tmed-4 GOLD domain-containing protein in Caenorhabditis elegans [Q9U1Z4]

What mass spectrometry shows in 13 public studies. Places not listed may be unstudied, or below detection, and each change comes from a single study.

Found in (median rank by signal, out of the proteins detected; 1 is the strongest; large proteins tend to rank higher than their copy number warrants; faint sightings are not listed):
• intestine  rank 690 of 2100 (1 study)
• whole animal  rank 1100 of 5000 (3 studies, 690 to 1800)
• young adult  rank 1100 of 4900 (1 study)
• adult worm  rank 840 of 2100 (1 study)
• whole organism  rank 1200 of 4300 (4 studies, 710 to 1600)
• gonad  rank 940 of 2500 (1 study)

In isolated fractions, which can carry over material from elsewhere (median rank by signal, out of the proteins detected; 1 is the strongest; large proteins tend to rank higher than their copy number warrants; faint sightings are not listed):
• whole animal, polysomes  rank 330 of 2900 (1 study)

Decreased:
• added Sip1 vs no added chaperone, in insoluble fraction of lysate from non-synchronized hsp-17 deletion Caenorhabditis elegans heated at 37 °C: 1.7-fold (n=4)

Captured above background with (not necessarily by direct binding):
• GCN-1 pull-down vs N2 control, in GFP-Trap pull-downs from Caenorhabditis elegans: quantified only in GCN-1 IP (n=3)
• SUTU-7::TurboID pull-down vs rab-3 promoter TurboID control pull-down, in streptavidin pull-downs from whole-worm lysates of Caenorhabditis elegans: quantified only in SUTU-7 TurboID (n=3)

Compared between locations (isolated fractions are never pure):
• gonad vs intestine, single-worm tissue, in Caenorhabditis elegans: 2.4-fold lower (n=6)
• gonad vs intestine, tissue pooled from five worms, in Caenorhabditis elegans: 2.9-fold lower (n=4)
• gonad vs intestine, in Caenorhabditis elegans: 2.8-fold lower (n=3)